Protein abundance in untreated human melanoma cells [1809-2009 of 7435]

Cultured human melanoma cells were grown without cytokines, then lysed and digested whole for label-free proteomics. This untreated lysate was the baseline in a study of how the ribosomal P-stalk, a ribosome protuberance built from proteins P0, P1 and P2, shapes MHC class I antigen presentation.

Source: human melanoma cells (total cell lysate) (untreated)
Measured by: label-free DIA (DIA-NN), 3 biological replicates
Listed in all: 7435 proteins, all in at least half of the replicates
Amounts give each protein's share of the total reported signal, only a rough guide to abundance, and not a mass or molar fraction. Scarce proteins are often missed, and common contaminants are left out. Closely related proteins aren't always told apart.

1809. Ubiquitin-like-conjugating enzyme ATG3 (ATG3) [Q9NT62]; 66 ppm
1810. Ras-related protein Rab-27A (RAB27A) [P51159]; 66 ppm
1811. DCN1-like protein 1 (DCUN1D1) [Q96GG9]; 66 ppm
1812. THO complex subunit 4 (ALYREF) [Q86V81]; 66 ppm
1813. Secernin-2 (SCRN2) [Q96FV2]; 66 ppm
1814. Cation-independent mannose-6-phosphate receptor (IGF2R) [P11717]; 65 ppm
1815. Tartrate-resistant acid phosphatase type 5 (ACP5) [P13686]; 65 ppm
1816. 5'-nucleotidase domain-containing protein 1 (NT5DC1) [Q5TFE4]; 65 ppm
1817. Exosome complex component 10 (EXOSC10) [Q01780]; 65 ppm
1818. Protein LSM12 (LSM12) [Q3MHD2]; 65 ppm
1819. Peptidyl-prolyl cis-trans isomerase E (PPIE) [Q9UNP9]; 65 ppm
1820. Cold-inducible RNA-binding protein (CIRBP) [Q14011]; 65 ppm
1821. ADP-ribosylation factor GTPase-activating protein 1 (ARFGAP1) [Q8N6T3]; 65 ppm
1822. Superkiller complex protein 2 (SKIC2) [Q15477]; 65 ppm
1823. Ribosomal L1 domain-containing protein 1 (RSL1D1) [O76021]; 65 ppm
1824. Trifunctional enzyme subunit alpha, mitochondrial (HADHA) [P40939]; 65 ppm
1825. Serine/threonine-protein kinase WNK1 (WNK1) [Q9H4A3]; 65 ppm
1826. Adenylyl cyclase-associated protein 2 (CAP2) [P40123]; 65 ppm
1827. Protein IWS1 homolog (IWS1) [Q96ST2]; 65 ppm
1828. Angio-associated migratory cell protein (AAMP) [Q13685]; 65 ppm
1829. Golgi-specific brefeldin A-resistance guanine nucleotide exchange factor 1 (GBF1) [Q92538]; 65 ppm
1830. NADPH--cytochrome P450 reductase (POR) [P16435]; 65 ppm
1831. Vacuolar protein sorting-associated protein 52 homolog (VPS52) [Q8N1B4]; 65 ppm
1832. Melanotransferrin (MELTF) [P08582]; 65 ppm
1833. Microtubule-associated protein 1 light chain 3 beta 2 (MAP1LC3B2/MAP1LC3B) [A6NCE7]; 65 ppm
1834. AP-3 complex subunit mu-1 (AP3M1) [Q9Y2T2]; 64 ppm
1835. Egl nine homolog 1 (EGLN1) [Q9GZT9]; 64 ppm
1836. Flotillin-1 (FLOT1) [O75955]; 64 ppm
1837. Rho-related GTP-binding protein RhoG (RHOG) [P84095]; 64 ppm
1838. Phosphomevalonate kinase (PMVK) [Q15126]; 64 ppm
1839. Carbonic anhydrase-related protein (CA8) [P35219]; 64 ppm
1840. Zinc finger C3HC-type protein 1 (ZC3HC1) [Q86WB0]; 64 ppm
1841. Zinc finger CCCH-type antiviral protein 1 (ZC3HAV1) [Q7Z2W4]; 64 ppm
1842. E3 ubiquitin-protein ligase BRE1B (RNF40) [O75150]; 64 ppm
1843. NIF3-like protein 1 (NIF3L1) [Q9GZT8]; 64 ppm
1844. E3 ubiquitin-protein ligase RNF213 (RNF213) [Q63HN8]; 64 ppm
1845. Stromal membrane-associated protein 2 (SMAP2) [Q8WU79]; 64 ppm
1846. General transcription factor IIH subunit 2 (GTF2H2/GTF2H2C) [Q13888]; 64 ppm
1847. HLA class I histocompatibility antigen, C alpha chain (HLA-C) [P10321]; 63 ppm
1848. Protein transport protein Sec16A (SEC16A) [O15027]; 63 ppm
1849. Peptidyl-prolyl cis-trans isomerase FKBP14 (FKBP14) [Q9NWM8]; 63 ppm
1850. Arylsulfatase A (ARSA) [P15289]; 63 ppm
1851. AP-2 complex subunit alpha-2 (AP2A2) [O94973]; 63 ppm
1852. Protein sprouty homolog 4 (SPRY4) [Q9C004]; 63 ppm
1853. Geranylgeranyl transferase type-2 subunit beta (RABGGTB) [P53611]; 63 ppm
1854. Conserved oligomeric Golgi complex subunit 8 (COG8) [Q96MW5]; 63 ppm
1855. BTB/POZ domain-containing protein KCTD12 (KCTD12) [Q96CX2]; 63 ppm
1856. Chromodomain-helicase-DNA-binding protein 1-like (CHD1L) [Q86WJ1]; 63 ppm
1857. Signal recognition particle receptor subunit alpha (SRPRA) [P08240]; 63 ppm
1858. Dolichyl-diphosphooligosaccharide--protein glycosyltransferase subunit DAD1 (DAD1) [P61803]; 63 ppm
1859. EF-hand domain-containing protein D2 (EFHD2) [Q96C19]; 63 ppm
1860. Interleukin-6 receptor subunit beta (IL6ST) [P40189]; 63 ppm
1861. Leupaxin (LPXN) [O60711]; 63 ppm
1862. Inactive C-alpha-formylglycine-generating enzyme 2 (SUMF2) [Q8NBJ7]; 63 ppm
1863. Persulfide dioxygenase ETHE1, mitochondrial (ETHE1) [O95571]; 63 ppm
1864. Phosphoribosyl pyrophosphate synthase-associated protein 2 (PRPSAP2) [O60256]; 63 ppm
1865. GTP:AMP phosphotransferase AK3, mitochondrial (AK3) [Q9UIJ7]; 63 ppm
1866. Guanine nucleotide-binding protein subunit alpha-13 (GNA13) [Q14344]; 62 ppm
1867. Importin-11 (IPO11) [Q9UI26]; 62 ppm
1868. Early endosome antigen 1 (EEA1) [Q15075]; 62 ppm
1869. CCR4-NOT transcription complex subunit 1 (CNOT1) [A5YKK6]; 62 ppm
1870. Trafficking protein particle complex subunit 5 (TRAPPC5) [Q8IUR0]; 62 ppm
1871. Rab3 GTPase-activating protein catalytic subunit (RAB3GAP1) [Q15042]; 62 ppm
1872. Myeloid-associated differentiation marker (MYADM) [Q96S97]; 62 ppm
1873. PSME3-interacting protein (PSME3IP1) [Q9GZU8]; 62 ppm
1874. COP9 signalosome complex subunit 7b (COPS7B) [Q9H9Q2]; 62 ppm
1875. Triokinase/FMN cyclase (TKFC) [Q3LXA3]; 62 ppm
1876. Immunoglobulin superfamily member 8 (IGSF8) [Q969P0]; 62 ppm
1877. Putative heat shock protein HSP 90-beta 4 (HSP90AB4P) [Q58FF6]; 62 ppm
1878. Protein MIX23 (MIX23) [Q4VC31]; 62 ppm
1879. Choline transporter-like protein 1 (SLC44A1) [Q8WWI5]; 62 ppm
1880. E3 ubiquitin-protein ligase HECTD3 (HECTD3) [Q5T447]; 62 ppm
1881. Dual specificity mitogen-activated protein kinase kinase 1 (MAP2K1) [Q02750]; 62 ppm
1882. Rho GTPase-activating protein 18 (ARHGAP18) [Q8N392]; 62 ppm
1883. RNA polymerase II subunit A C-terminal domain phosphatase (CTDP1) [Q9Y5B0]; 62 ppm
1884. Nuclear pore complex protein Nup88 (NUP88) [Q99567]; 62 ppm
1885. Tumor necrosis factor receptor superfamily member 10B (TNFRSF10B) [O14763]; 62 ppm
1886. Ornithine aminotransferase, mitochondrial (OAT) [P04181]; 61 ppm
1887. Guanine nucleotide-binding protein-like 3-like protein (GNL3L) [Q9NVN8]; 61 ppm
1888. Ferritin light chain (FTL) [P02792]; 61 ppm
1889. Eukaryotic translation initiation factor 1 (EIF1) [P41567]; 61 ppm
1890. Phospholipid hydroperoxide glutathione peroxidase GPX4 (GPX4) [P36969]; 61 ppm
1891. Microtubule-associated protein RP/EB family member 2 (MAPRE2) [Q15555]; 61 ppm
1892. Rho GTPase-activating protein 17 (ARHGAP17) [Q68EM7]; 61 ppm
1893. Aldehyde dehydrogenase family 16 member A1 (ALDH16A1) [Q8IZ83]; 61 ppm
1894. Protocadherin gamma-C3 (PCDHGC3) [Q9UN70]; 61 ppm
1895. Telomere length regulation protein TEL2 homolog (TELO2) [Q9Y4R8]; 61 ppm
1896. Eukaryotic translation initiation factor 1A, Y-chromosomal (EIF1AY/EIF1AX) [O14602]; 61 ppm
1897. Oligoribonuclease, mitochondrial (REXO2) [Q9Y3B8]; 61 ppm
1898. F-box-like/WD repeat-containing protein TBL1XR1 (TBL1XR1) [Q9BZK7]; 61 ppm
1899. Choline/ethanolamine kinase (CHKB) [Q9Y259]; 61 ppm
1900. Succinate--CoA ligase [GDP-forming] subunit beta, mitochondrial (SUCLG2) [Q96I99]; 61 ppm
1901. Galactokinase (GALK1) [P51570]; 61 ppm
1902. OTU domain-containing protein 7B (OTUD7B) [Q6GQQ9]; 61 ppm
1903. Nucleolysin TIAR (TIAL1) [Q01085]; 61 ppm
1904. Transmembrane 9 superfamily member 4 (TM9SF4) [Q92544]; 61 ppm
1905. E3 ubiquitin-protein ligase RNF13 (RNF13) [O43567]; 61 ppm
1906. Large ribosomal subunit protein eL38 (RPL38) [P63173]; 61 ppm
1907. FMR1-interacting protein NUFIP2 (NUFIP2) [Q7Z417]; 61 ppm
1908. Protein Red (IK) [Q13123]; 61 ppm
1909. Guanine nucleotide-binding protein G(I)/G(S)/G(O) subunit gamma-12 (GNG12) [Q9UBI6]; 61 ppm
1910. Mitochondrial fission 1 protein (FIS1) [Q9Y3D6]; 61 ppm
1911. Insulin-like growth factor 2 mRNA-binding protein 2 (IGF2BP2) [Q9Y6M1]; 61 ppm
1912. Thiol S-methyltransferase TMT1B (TMT1B) [Q6UX53]; 61 ppm
1913. Armadillo repeat-containing protein 8 (ARMC8) [Q8IUR7]; 60 ppm
1914. Sorting nexin-17 (SNX17) [Q15036]; 60 ppm
1915. Structural maintenance of chromosomes flexible hinge domain-containing protein 1 (SMCHD1) [A6NHR9]; 60 ppm
1916. Vacuolar protein sorting-associated protein 53 homolog (VPS53) [Q5VIR6]; 60 ppm
1917. Glutamate--cysteine ligase regulatory subunit (GCLM) [P48507]; 60 ppm
1918. E3 ubiquitin ligase TRAF3IP2 (TRAF3IP2) [O43734]; 60 ppm
1919. Replication factor C subunit 3 (RFC3) [P40938]; 60 ppm
1920. Probable serine carboxypeptidase CPVL (CPVL) [Q9H3G5]; 60 ppm
1921. Cleavage stimulation factor subunit 1 (CSTF1) [Q05048]; 60 ppm
1922. C-terminal-binding protein 1 (CTBP1) [Q13363]; 60 ppm
1923. Lysosomal-trafficking regulator (LYST) [Q99698]; 60 ppm
1924. Signal peptide peptidase-like 2A (SPPL2A) [Q8TCT8]; 60 ppm
1925. FAS-associated factor 1 (FAF1) [Q9UNN5]; 60 ppm
1926. Dolichyl-diphosphooligosaccharide--protein glycosyltransferase subunit STT3A (STT3A) [P46977]; 60 ppm
1927. Polyribonucleotide 5'-hydroxyl-kinase Clp1 (CLP1) [Q92989]; 60 ppm
1928. Protein LYRIC (MTDH) [Q86UE4]; 60 ppm
1929. Pleckstrin homology domain-containing family B member 2 (PLEKHB2) [Q96CS7]; 60 ppm
1930. Serine/threonine-protein kinase PLK1 (PLK1) [P53350]; 60 ppm
1931. General transcription and DNA repair factor IIH helicase subunit XPD (ERCC2) [P18074]; 60 ppm
1932. 1-phosphatidylinositol 4,5-bisphosphate phosphodiesterase gamma-1 (PLCG1) [P19174]; 60 ppm
1933. U6 snRNA-associated Sm-like protein LSm1 (LSM1) [O15116]; 60 ppm
1934. DnaJ homolog subfamily B member 4 (DNAJB4) [Q9UDY4]; 60 ppm
1935. Isochorismatase domain-containing protein 1 (ISOC1) [Q96CN7]; 60 ppm
1936. Nucleoporin Nup37 (NUP37) [Q8NFH4]; 60 ppm
1937. Cyclin-dependent kinase 7 (CDK7) [P50613]; 60 ppm
1938. RRP12-like protein (RRP12) [Q5JTH9]; 60 ppm
1939. MORC family CW-type zinc finger protein 3 (MORC3) [Q14149]; 60 ppm
1940. Bcl-2-like protein 13 (BCL2L13) [Q9BXK5]; 60 ppm
1941. Dual E2 ubiquitin-conjugating enzyme/E3 ubiquitin-protein ligase BIRC6 (BIRC6) [Q9NR09]; 59 ppm
1942. Lanosterol synthase (LSS) [P48449]; 59 ppm
1943. Ragulator complex protein LAMTOR2 (LAMTOR2) [Q9Y2Q5]; 59 ppm
1944. Ribonuclease H2 subunit A (RNASEH2A) [O75792]; 59 ppm
1945. Abl interactor 2 (ABI2) [Q9NYB9]; 59 ppm
1946. Structural maintenance of chromosomes protein 3 (SMC3) [Q9UQE7]; 59 ppm
1947. Pre-mRNA-splicing factor ATP-dependent RNA helicase DHX16 (DHX16) [O60231]; 59 ppm
1948. Casein kinase II subunit alpha' (CSNK2A2) [P19784]; 59 ppm
1949. Exosome complex component CSL4 (EXOSC1) [Q9Y3B2]; 59 ppm
1950. E3 ubiquitin-protein ligase TRIP12 (TRIP12) [Q14669]; 59 ppm
1951. COMM domain-containing protein 2 (COMMD2) [Q86X83]; 59 ppm
1952. Peptidyl-prolyl cis-trans isomerase FKBP5 (FKBP5) [Q13451]; 59 ppm
1953. NEDD8 ultimate buster 1 (NUB1) [Q9Y5A7]; 59 ppm
1954. CD99 antigen (CD99) [P14209]; 59 ppm
1955. CAP-Gly domain-containing linker protein 1 (CLIP1) [P30622]; 59 ppm
1956. Thyroid receptor-interacting protein 6 (TRIP6) [Q15654]; 59 ppm
1957. Serine/arginine-rich splicing factor 6 (SRSF6) [Q13247]; 59 ppm
1958. Exocyst complex component 7 (EXOC7) [Q9UPT5]; 59 ppm
1959. Ragulator complex protein LAMTOR1 (LAMTOR1) [Q6IAA8]; 59 ppm
1960. Protein FRG1 (FRG1) [Q14331]; 59 ppm
1961. Bifunctional UDP-N-acetylglucosamine 2-epimerase/N-acetylmannosamine kinase (GNE) [Q9Y223]; 59 ppm
1962. Malectin (MLEC) [Q14165]; 58 ppm
1963. Synaptogyrin-1 (SYNGR1) [O43759]; 58 ppm
1964. Integrin beta-3 (ITGB3) [P05106]; 58 ppm
1965. RNA-binding protein 26 (RBM26) [Q5T8P6]; 58 ppm
1966. Ubiquitin-conjugating enzyme E2 S (UBE2S) [Q16763]; 58 ppm
1967. FAS-associated factor 2 (FAF2) [Q96CS3]; 58 ppm
1968. U4/U6.U5 tri-snRNP-associated protein 1 (SART1) [O43290]; 58 ppm
1969. PALM2-AKAP2 fusion protein (PALM2AKAP2) [Q9Y2D5]; 58 ppm
1970. Ribonuclease P protein subunit p30 (RPP30) [P78346]; 58 ppm
1971. GA-binding protein alpha chain (GABPA) [Q06546]; 58 ppm
1972. CYFIP-related Rac1 interactor B (CYRIB) [Q9NUQ9]; 58 ppm
1973. Nuclear pore glycoprotein p62 (NUP62) [P37198]; 58 ppm
1974. Polyadenylate-binding protein 2 (PABPN1) [Q86U42]; 58 ppm
1975. Microtubule-associated protein 1B (MAP1B) [P46821]; 58 ppm
1976. Conserved oligomeric Golgi complex subunit 3 (COG3) [Q96JB2]; 58 ppm
1977. tRNA-splicing endonuclease subunit Sen34 (TSEN34) [Q9BSV6]; 58 ppm
1978. Adaptin ear-binding coat-associated protein 1 (NECAP1) [Q8NC96]; 58 ppm
1979. F-box only protein 3 (FBXO3) [Q9UK99]; 58 ppm
1980. Protein CIP2A (CIP2A) [Q8TCG1]; 58 ppm
1981. TBC1 domain family member 5 (TBC1D5) [Q92609]; 58 ppm
1982. Heterogeneous nuclear ribonucleoproteins C1/C2 (HNRNPC) [P07910]; 58 ppm
1983. Alpha-N-acetylglucosaminidase (NAGLU) [P54802]; 58 ppm
1984. Coiled-coil domain-containing protein 124 (CCDC124) [Q96CT7]; 58 ppm
1985. Bifunctional 3'-phosphoadenosine 5'-phosphosulfate synthase 2 (PAPSS2) [O95340]; 57 ppm
1986. Receptor-interacting serine/threonine-protein kinase 1 (RIPK1) [Q13546]; 57 ppm
1987. Gem-associated protein 4 (GEMIN4) [P57678]; 57 ppm
1988. Protein S100-A11 (S100A11) [P31949]; 57 ppm
1989. Eukaryotic translation initiation factor 4 gamma 3 (EIF4G3) [O43432]; 57 ppm
1990. Cullin-4A (CUL4A) [Q13619]; 57 ppm
1991. THO complex subunit 2 (THOC2) [Q8NI27]; 57 ppm
1992. BH3-interacting domain death agonist (BID) [P55957]; 57 ppm
1993. BAG family molecular chaperone regulator 3 (BAG3) [O95817]; 57 ppm
1994. All-trans retinoic acid-induced differentiation factor (ATRAID) [Q6UW56]; 57 ppm
1995. Ran-binding protein 10 (RANBP10) [Q6VN20]; 57 ppm
1996. Glutathione S-transferase Mu 2 (GSTM2) [P28161]; 57 ppm
1997. Serine/threonine-protein kinase mTOR (MTOR) [P42345]; 57 ppm
1998. WD repeat-containing protein 11 (WDR11) [Q9BZH6]; 57 ppm
1999. E3 ubiquitin-protein ligase ARIH2 (ARIH2) [O95376]; 57 ppm
2000. Golgin subfamily A member 4 (GOLGA4) [Q13439]; 57 ppm
2001. Glycine cleavage system H protein, mitochondrial (GCSH) [P23434]; 57 ppm
2002. 5'-AMP-activated protein kinase catalytic subunit alpha-1 (PRKAA1) [Q13131]; 57 ppm
2003. Cell division cycle protein 23 homolog (CDC23) [Q9UJX2]; 57 ppm
2004. Tyrosine-protein phosphatase non-receptor type 12 (PTPN12) [Q05209]; 57 ppm
2005. Zinc finger protein 806 (ZNF806) [P0C7X5]; 57 ppm
2006. Protein mago nashi homolog (MAGOH/MAGOHB) [P61326]; 57 ppm
2007. Ras-related protein Rab-6A (RAB6A) [P20340]; 57 ppm
2008. General transcription factor 3C polypeptide 1 (GTF3C1) [Q12789]; 56 ppm
2009. Neuroplastin (NPTN) [Q9Y639]; 56 ppm